Protein content of CD4+ T cells from mouse lymph nodes (1 to 225 of 6992)

CD4+ T cells were isolated from mouse lymph nodes and their proteins were measured. The study compared congenic mouse strains that differ in a polymorphic allele of the vitamin D receptor (Vdr), which raises Vdr expression in activated T cells, and examined exposure to vitamin D3, the hormone whose active form signals through this receptor. Contrary to the usual view of vitamin D3 as anti-inflammatory, the study found that higher Vdr expression in T cells worsened collagen-induced arthritis and enhanced antigen-specific T cell responses, while vitamin D3 deficiency protected mice from arthritis. Here all genotypes and vitamin D3 conditions are pooled into one overall profile.

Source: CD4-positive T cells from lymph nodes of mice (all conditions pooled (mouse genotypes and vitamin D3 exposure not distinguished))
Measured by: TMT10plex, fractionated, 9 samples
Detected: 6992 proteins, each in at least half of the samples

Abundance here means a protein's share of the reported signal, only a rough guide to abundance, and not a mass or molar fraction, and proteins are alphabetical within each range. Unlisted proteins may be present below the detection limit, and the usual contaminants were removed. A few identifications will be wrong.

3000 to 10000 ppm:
Actb
Eef1a1
Eef2
Eno1
Gapdh
Hsp90ab1
Myh9

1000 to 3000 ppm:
Actn4
Ahnak
Aldoa
Anxa6
Atp5f1a
Atp5f1b
Cad
Calr
Cand1
Canx
Cct5
Cct8
Cfl1
Chd4
Cltc
Coro1a
Ddx21
Ddx5
Dnmt1
Dync1h1
Eef1g
Eif3a
Eif4a1
Eprs1
Fasn
Flna
Flnb
Gbp2
Gcn1
Gpi
H1-3
H2ax
H2bc7/H2bc1
H3c2
H4c1
Hmgb2
Hnrnpa2b1
Hnrnpa3
Hnrnpl
Hnrnpm
Hnrnpu
Hsp90aa1
Hsp90b1
Hspa4
Hspa5
Hspa8
Hspa9
Hspd1
Iqgap1
Lcp1
Ldha
Lmnb1
Macf1
Mki67
Msn
Mthfd1
Mybbp1a
Ncl
Npm1
Numa1
P4hb
Pa2g4
Pabpc1
Pcna
Pdia3
Pfkp
Pfn1
Pgam1
Pgk1
Pkm
Plec
Ppia
Prpf8
Ptprc
Rack1
Ranbp2
Rpl3
Rpl4
Rpl5
Rps27a/Ubb/Ubc
Rps3a
Samhd1
Slc25a5
Smc1a
Smc2
Smchd1
Snrnp200
Sptan1
Sptbn1
Stat1
Stip1
Tkt
Tln1
Top2a
Tpi1
Tpr
Tuba1b
Tubb4b
Uba1
Vcp
Ywhae

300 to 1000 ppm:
Aars1
Acly
Actc1/Actg2/Acta1/…
Ahcy
Arhgdib
Atic
Atp1a1
Baz1b
Cap1
Cct2
Cct3
Cct4
Cct6a
Cct7
Ckap5
Copa
Dars1
Ddb1
Ddx3x/D1Pas1
Ddx46
Dhx9
Dock2
Eea1
Eef1d
Eif2s2
Eif3c
Eif4g1
Eif5a
Eif5b
Fkbp4
Gart
Gdi2
Got2
Gvin1
Hdlbp
Hk1
Hk2
Hmgb1
Hnrnpa1
Hnrnpab
Hnrnpc
Hnrnpk
Hnrnpul2
Iars1
Immt
Lars1
Lig1
Lonp1
Lrpprc
Mars1
Matr3
Mcm3
Mcm5
Mcm6
Mdh2
Mdn1
Mthfd1l
Naa15
Nasp
Ncapd2
Nfkb1
Nme2
Nolc1
Nono
Pdcd11
Pdia4
Polr2a
Prdx1
Prrc2c
Psmd2
Psme1
Ptpn6
Rad50
Rars1
Rcc2
Rnf213
Rpl6
Rpl7
Rpl7a
Rpn1
Rps12
Rps2
Rps3
Rps4x
Rpsa
Rrbp1
Serbp1
Sf3b1
Sf3b3
Sfpq
Shmt2
Smarca5
Smc3
Smc4
Snd1
Srrm2
Srrt
Ssb
Sub1
Supt16h
Syncrip
Tagln2
Tcerg1
Tcof1
Tcp1
Thrap3
Top1
Top2b
Tpm3-rs7
Tpp2
Ubr4
Vars1
Vdac1
Vim
Wdr1
Yars1
Ywhaz

The proliferation markers Ki-67 and DNA topoisomerase 2-alpha rank among the most abundant proteins, alongside histones and glycolytic enzymes such as enolase, pyruvate kinase and lactate dehydrogenase A. This points to a population dominated by dividing, likely activated, T cells rather than resting ones. The leukocyte markers CD45 (Ptprc) and L-plastin (Lcp1) are also high, as expected for lymphocytes. Values are each protein's share of the total measured signal, not absolute amounts.